== lys-5, Homocitrate synthase, variant 2, Neurospora crassa ==

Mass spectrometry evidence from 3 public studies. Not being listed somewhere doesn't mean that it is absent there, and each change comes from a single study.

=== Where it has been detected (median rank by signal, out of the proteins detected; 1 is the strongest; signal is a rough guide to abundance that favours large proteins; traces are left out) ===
- cultured cells	#150 of 3200 (2 studies, 51 to 240)
- mycelium	#170 of 3600 (1 study)
- conidia	#380 of 3600 (1 study)